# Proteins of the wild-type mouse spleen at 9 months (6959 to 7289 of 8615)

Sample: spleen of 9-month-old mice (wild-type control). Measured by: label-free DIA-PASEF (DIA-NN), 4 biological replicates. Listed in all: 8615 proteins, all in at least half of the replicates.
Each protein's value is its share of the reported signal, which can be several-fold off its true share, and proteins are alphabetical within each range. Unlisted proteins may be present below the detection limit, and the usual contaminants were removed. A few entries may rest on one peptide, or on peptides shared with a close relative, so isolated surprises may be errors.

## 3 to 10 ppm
gene	protein
2700097O09Rik	RIKEN cDNA 2700097O09 gene
5730455P16Rik	Protein Njmu-R1
Aatk	Serine/threonine-protein kinase LMTK1
Abhd17b	Alpha/beta hydrolase domain-containing protein 17B
Abi2	Abl interactor 2
Abi3bp	ABI family member 3 binding protein
Aff3	AF4/FMR2 family member 3
Agpat5	1-acyl-sn-glycerol-3-phosphate acyltransferase epsilon
Alg11	GDP-Man:Man(3)GlcNAc(2)-PP-Dol alpha-1,2-mannosyltransferase
Ankrd46	Ankyrin repeat domain-containing protein 46
Aox2	Aldehyde oxidase 2
Aph1a	Gamma-secretase subunit APH-1A
Apoc4	Apolipoprotein C-IV
Apof	Apolipoprotein F
Aptx	Aprataxin
Armh1	Armadillo-like helical domain containing 1
Asah2	Neutral ceramidase
Asf1b	Histone chaperone ASF1B
Atg13	Autophagy-related protein 13
Atp13a2	Polyamine-transporting ATPase 13A2
Atrip	ATR-interacting protein
Aurkaip1	Small ribosomal subunit protein mS38
B3glct	Beta-1,3-glucosyltransferase
B4gat1	Beta-1,4-glucuronyltransferase 1
Bbln	Bublin coiled-coil protein
Bnip3	BCL2/adenovirus E1B 19 kDa protein-interacting protein 3
Brd1	Bromodomain-containing protein 1
Brpf1	Peregrin
Btg1	Protein BTG1
C9orf72	Guanine nucleotide exchange factor C9orf72 homolog
Caap1	Caspase activity and apoptosis inhibitor 1
Calcrl	Calcitonin gene-related peptide type 1 receptor
Camlg	Guided entry of tail-anchored proteins factor CAMLG
Ccdc174	Coiled-coil domain-containing protein 174
Cd300lf	CMRF35-like molecule 1
Cdc27	Cell division cycle protein 27 homolog
Cdc42bpa	Serine/threonine-protein kinase MRCK alpha
Cdc42ep5	Cdc42 effector protein 5
Cdc45	Cell division control protein 45 homolog
Cebpe	CCAAT/enhancer-binding protein epsilon
Cemip2	Cell surface hyaluronidase
Cenpk	Centromere protein K
Cep250	Centrosome-associated protein CEP250
Cers4	Ceramide synthase 4
Cfap210	Cilia- and flagella- associated protein 210
Cfap36	Cilia- and flagella-associated protein 36
Cfap65	Cilia- and flagella-associated protein 65
Cfhr1	Complement factor H-related 1
Chlsn	Cholesin
Cib1	Calcium and integrin-binding protein 1
Ckmt1	Creatine kinase U-type, mitochondrial
Clasrp	CLK4-associating serine/arginine rich protein
Clec3b	Tetranectin
Cln3	Battenin
Cnot4	CCR4-NOT transcription complex subunit 4
Coa6	Cytochrome c oxidase assembly factor 6 homolog
Col4a3	Collagen alpha-3(IV) chain
Col7a1	Collagen alpha-1(VII) chain
Cox19	Cytochrome c oxidase assembly protein COX19
Cul9	Cullin-9
Cyp21	Steroid 21-hydroxylase
Cyp2j5	Cytochrome P450 2J5
Cyth2	Cytohesin-2
D17H6S56E-5	Envelope protein
D3Z5I1	
Dcp2	m7GpppN-mRNA hydrolase
Ddx28	Probable ATP-dependent RNA helicase DDX28
Ddx59	Probable ATP-dependent RNA helicase DDX59
Dennd1b	DENN domain-containing protein 1B
Dhx33	ATP-dependent RNA helicase DHX33
Dhx40	Probable ATP-dependent RNA helicase DHX40
Dmac1	Distal membrane-arm assembly complex protein 1
Dnttip1	Deoxynucleotidyltransferase terminal-interacting protein 1
Dpcd	Protein DPCD
Dus1l	tRNA-dihydrouridine(16/17) synthase [NAD(P)(+)]-like
Ecscr	Endothelial cell-specific chemotaxis regulator
Eepd1	Endonuclease/exonuclease/phosphatase family domain-containing protein 1
Efemp1	EGF-containing fibulin-like extracellular matrix protein 1
Eif2ak4	eIF-2-alpha kinase GCN2
Eif4e3	Eukaryotic translation initiation factor 4E type 3
Enpp5	Ectonucleotide pyrophosphatase/phosphodiesterase family member 5
Epc1	Enhancer of polycomb homolog 1
Evi5l	Ecotropic viral integration site 5 like
Fam117b	Protein FAM117B
Fbxo9	F-box only protein 9
Fer	Tyrosine-protein kinase Fer
Fgd5	Fgd5 protein
Fhip1b	FHF complex subunit HOOK-interacting protein 1B
Fhod3	FH1/FH2 domain-containing protein 3
Fkbpl	FK506-binding protein-like
Fmc1	Protein FMC1 homolog
Gabpb1	GA-binding protein subunit beta-1
Gan	Gigaxonin
Gid4	Glucose-induced degradation protein 4 homolog
Glyctk	Glycerate kinase
Golm2	Protein GOLM2
Golph3	Golgi phosphoprotein 3
Golph3l	Golgi phosphoprotein 3-like
Gpatch4	G patch domain-containing protein 4
Gpc6	Glypican-6
Gps2	G protein pathway suppressor 2
Gpx7	Glutathione peroxidase 7
Gsta2	Glutathione S-transferase A2
Gtpbp10	GTP-binding protein 10
Gxylt1	Glucoside xylosyltransferase 1
H2-Ab	MHC class II antigen
H2-DMb1	H2-M beta1
H2-Eb2	Histocompatibility 2, class II antigen E beta2
Hace1	E3 ubiquitin-protein ligase HACE1
Haus1	HAUS augmin-like complex subunit 1
Haus3	HAUS augmin-like complex subunit 3
Herc2	E3 ubiquitin-protein ligase HERC2
Hmces	Abasic site processing protein HMCES
Ifrd1	Interferon-related developmental regulator 1
Ighg	Ighg protein
Ighv1-9	Immunoglobulin heavy variable V1-9
Ighv14-3	Immunoglobulin heavy variable V14-3
Ighv7-1	Immunoglobulin heavy variable 7-1
Igkv16-104	Immunoglobulin kappa variable 16-104
Igkv8-30	Immunoglobulin kappa chain variable 8-30
Igsf6	Immunoglobulin superfamily member 6
Il21r	Interleukin-21 receptor
Ip6k1	Inositol hexakisphosphate kinase 1
Ipo13	Importin-13
Irak2	Interleukin-1 receptor-associated kinase-like 2
Jade2	E3 ubiquitin-protein ligase Jade-2
Kat6a	Histone acetyltransferase KAT6A
Kctd10	BTB/POZ domain-containing adapter for CUL3-mediated RhoA degradation protein 3
Kiaa2013	Uncharacterized protein KIAA2013
Kif3a	Kinesin-like protein KIF3A
Klf3	Krueppel-like factor 3
L1cam	Neural cell adhesion molecule L1
Lilrb4a	Leukocyte immunoglobulin-like receptor subfamily B member 4A
Limk1	LIM domain kinase 1
Limk2	LIM domain kinase 2
Lipt1	Lipoyl amidotransferase LIPT1, mitochondrial
Lpin1	Phosphatidate phosphatase LPIN1
Lrrc1	Leucine-rich repeat-containing protein 1
Lrrc41	Leucine-rich repeat-containing protein 41
Lrsam1	E3 ubiquitin-protein ligase LRSAM1
LRWD1	Leucine-rich repeat and WD repeat-containing protein 1
Lyrm2	LYR motif-containing protein 2
Lyrm7	Complex III assembly factor LYRM7
Lyz1	Lysozyme C-1
Maco1	Macoilin
Mak16	Protein MAK16 homolog
Manea	Glycoprotein endo-alpha-1,2-mannosidase
Mapk7	Mitogen-activated protein kinase 7
Marf1	Meiosis regulator and mRNA stability factor 1
Mau2	MAU2 chromatid cohesion factor homolog
Mblac2	Acyl-coenzyme A thioesterase MBLAC2
Mdm2	E3 ubiquitin-protein ligase Mdm2
Med18	Mediator of RNA polymerase II transcription subunit 18
Med6	Mediator of RNA polymerase II transcription subunit 6
Med7	Mediator of RNA polymerase II transcription subunit 7
Mib2	E3 ubiquitin-protein ligase MIB2
Micall1	MICAL-like protein 1
Micos10	MICOS complex subunit Mic10
Mplkip	M-phase-specific PLK1-interacting protein
Mrm3	rRNA methyltransferase 3, mitochondrial
Mrpl30	Large ribosomal subunit protein uL30m
Mrpl54	Large ribosomal subunit protein mL54
Mrps18a	Large ribosomal subunit protein mL66
Mrps33	Small ribosomal subunit protein mS33
Mrtfa	Myocardin-related transcription factor A
Msl3	MSL complex subunit 3
Mtus1	Microtubule-associated tumor suppressor 1 homolog
Mustn1	Musculoskeletal embryonic nuclear protein 1
Mxra7	Matrix-remodeling-associated protein 7
Myct1	Myc target protein 1
Mylk3	Myosin light chain kinase 3
N4bp1	NEDD4-binding protein 1
Naa12	N-terminal amino-acid N(alpha)-acetyltransferase NatA
Naa38	N-alpha-acetyltransferase 38, NatC auxiliary subunit
Nab1	NGFI-A-binding protein 1
Naf1	H/ACA ribonucleoprotein complex non-core subunit NAF1
Nbeal1	Neurobeachin like 1
Nectin3	Nectin-3
Neo1	Neogenin
Nf1	Neurofibromin
Nf2	Merlin
Nfatc3	Nuclear factor of activated T-cells c3 isoform IB-Xa
Ninj1	Ninjurin-1
Nkapd1	NKAP domain containing 1
Nmrk1	Nicotinamide riboside kinase 1
Nos1ap	Carboxyl-terminal PDZ ligand of neuronal nitric oxide synthase protein
Nostrin	Nostrin
Npat	Protein NPAT
Nsmce1	Non-structural maintenance of chromosomes element 1 homolog
Nsmce2	E3 SUMO-protein ligase NSE2
Nudt17	m7GpppN-mRNA hydrolase NUDT17
Ociad2	OCIA domain-containing protein 2
Ogfod1	Prolyl 3-hydroxylase OGFOD1
Orc6	Origin recognition complex subunit 6
Ormdl1	ORM1-like protein 1
Ormdl3	ORM1-like protein 3
Otud3	OTU domain-containing protein 3
P4ha2	Prolyl 4-hydroxylase subunit alpha-2
Panx1	Pannexin-1
Pask	PAS domain-containing serine/threonine-protein kinase
Patj	InaD-like protein
Paxip1	PAX-interacting protein 1
Pbx2	Pre-B-cell leukemia transcription factor 2
Pcdh12	Protocadherin-12
Pcnx4	Pecanex-like protein 4
Pdcd2	Programmed cell death protein 2
Pde4c	3',5'-cyclic-AMP phosphodiesterase 4C
Pdf	Peptide deformylase, mitochondrial
Pdgfra	Platelet-derived growth factor receptor alpha
Pdk4	[Pyruvate dehydrogenase (acetyl-transferring)] kinase isozyme 4, mitochondrial
Pex13	Peroxisomal membrane protein PEX13
Phospho2	Pyridoxal phosphate phosphatase PHOSPHO2
Pinx1	PIN2/TERF1-interacting telomerase inhibitor 1
Pip4p2	Type 2 phosphatidylinositol 4,5-bisphosphate 4-phosphatase
Pla2g7	Platelet-activating factor acetylhydrolase
Plekhm1	Pleckstrin homology domain-containing family M member 1
Pmf1	Polyamine-modulated factor 1
Pmm1	Phosphomannomutase 1
Pold4	Polymerase (DNA-directed), delta 4
Polm	DNA-directed DNA/RNA polymerase mu
Ppp3cc	Serine/threonine-protein phosphatase 2B catalytic subunit gamma isoform
Prdm2	PR domain zinc finger protein 2
Prkag2	5'-AMP-activated protein kinase subunit gamma-2
Psd3	PH and SEC7 domain-containing protein 3
Psmc3ip	Homologous-pairing protein 2 homolog
Q149G0	UPF0561 protein C2orf68 homolog
Q9CWU4	UPF0690 protein C1orf52 homolog
Rangrf	Ran guanine nucleotide release factor
Rapgef2	Rap guanine nucleotide exchange factor 2
Rasal2	RAS protein activator like 2
Rbfox2	RNA binding protein fox-1 homolog 2
Rcbtb2	RCC1 and BTB domain-containing protein 2
Rcor3	REST corepressor 3
Rdh13	Retinol dehydrogenase 13
Reps2	RalBP1-associated Eps domain-containing protein 2
Rhd	Blood group Rh(D) polypeptide
Riok2	Serine/threonine-protein kinase RIO2
Rpusd4	Pseudouridylate synthase RPUSD4, mitochondrial
Rsrp1	Arginine/serine-rich protein 1
Rubcn	Run domain Beclin-1-interacting and cysteine-rich domain-containing protein
Rxrb	Retinoic acid receptor RXR-beta
S100a1	Protein S100-A1
Samd4a	Protein Smaug homolog 1
Sat2	Thialysine N-epsilon-acetyltransferase
Sdk2	Protein sidekick-2
Sdr42e1	Short-chain dehydrogenase/reductase family 42E member 1
Sec61g	Protein transport protein Sec61 subunit gamma
Sergef	Secretion-regulating guanine nucleotide exchange factor
Sgcg	Gamma-sarcoglycan
Sgpp1	Sphingosine-1-phosphate phosphatase 1
Sh2d4a	SH2 domain-containing protein 4A
Sharpin	Sharpin
Shcbp1	SHC SH2 domain-binding protein 1
Ska3	SKA complex subunit 3
Slc17a5	Sialin
Slp	Sex-limited protein
Smg5	Nonsense-mediated mRNA decay factor SMG5
Smg6	Telomerase-binding protein EST1A
Sos2	Son of sevenless homolog 2
Sp1	Transcription factor Sp1
Sp2	Transcription factor Sp2
Spc24	Kinetochore protein Spc24
Spdl1	Protein Spindly
Srxn1	Sulfiredoxin-1
Ssna1	Microtubule nucleation factor SSNA1
St6gal1	Beta-galactoside alpha-2,6-sialyltransferase 1
Stambpl1	AMSH-like protease
Stx3	Syntaxin-3
Suds3	Sin3 histone deacetylase corepressor complex component SDS3
Syn2	Synapsin-2
Tada3	Transcriptional adapter 3
Taf8	Transcription initiation factor TFIID subunit 8
Tbc1d14	TBC1 domain family member 14
Tbpl1	TATA box-binding protein-like 1
TCAIM	T-cell activation inhibitor, mitochondrial
Tdo2	Tryptophan 2,3-dioxygenase
Tdrd6	Tudor domain-containing protein 6
Tec	Tyrosine-protein kinase Tec
Tgfbr3	Transforming growth factor beta receptor type 3
Tle4	Transducin-like enhancer protein 4
Tlk1	Serine/threonine-protein kinase tousled-like 1
Tlr2	Toll-like receptor 2
Tm4sf1	Transmembrane 4 L6 family member 1
Tmed8	Protein TMED8
Tmem154	Transmembrane protein 154
Tmem161a	Transmembrane protein 161A
Tmem165	Putative divalent cation/proton antiporter TMEM165
Tmem260	Protein O-mannosyl-transferase TMEM260
Tmem38b	Trimeric intracellular cation channel type B
Tmem40	Transmembrane protein 40
Tmsb15b1	Thymosin beta
Trim11	E3 ubiquitin-protein ligase TRIM11
Trim27	Zinc finger protein RFP
Trim30a	Tripartite motif-containing protein 30A
Tsen54	tRNA-splicing endonuclease subunit Sen54
Tspan8	Tetraspanin-8
Ttc17	Tetratricopeptide repeat protein 17
Ttc33	Tetratricopeptide repeat protein 33
Tti2	TELO2-interacting protein 2
Tubb2b	Tubulin beta-2B chain
Tusc3	Dolichyl-diphosphooligosaccharide--protein glycosyltransferase subunit TUSC3
Ube3b	Ubiquitin-protein ligase E3B
Uevld	Ubiquitin-conjugating enzyme E2 variant 3
Ugt1a6	UDP-glucuronosyltransferase 1A6
Ulk3	Serine/threonine-protein kinase ULK3
Unc5c	Netrin receptor UNC5C
Usf1	Upstream stimulatory factor 1
Usp40	Ubiquitin carboxyl-terminal hydrolase 40
Usp6nl	USP6 N-terminal-like protein
Utp3	Something about silencing protein 10
Vps37a	Vacuolar protein sorting-associated protein 37A
Wdr59	GATOR2 complex protein WDR59
Wrap53	Telomerase Cajal body protein 1
Zbtb2	Zinc finger and BTB domain-containing protein 2
Zc2hc1a	Zinc finger C2HC domain-containing protein 1A
Zc3h7a	Zinc finger CCCH type containing 7 A
Zdhhc6	Palmitoyltransferase ZDHHC6
Zeb1	Zinc finger E-box-binding homeobox 1
Zfp362	Zinc finger protein 362
Zfp809	Zinc finger protein 809
Zfp869	Uncharacterized protein
Zfx	Zinc finger X-chromosomal protein
Zmym3	Zinc finger MYM-type protein 3
Znf106	Zinc finger protein 106
Znf281	Zinc finger protein 281
Znf524	Zinc finger protein 524
Znf703	Zinc finger protein 703
Zrsr2/Zrsr2-ps1	U2 small nuclear ribonucleoprotein auxiliary factor 35 kDa subunit-related protein 2
Zscan26	Zinc finger and SCAN domain-containing protein 26
Zwilch	Protein zwilch homolog
Zyg11b	Protein zyg-11 homolog B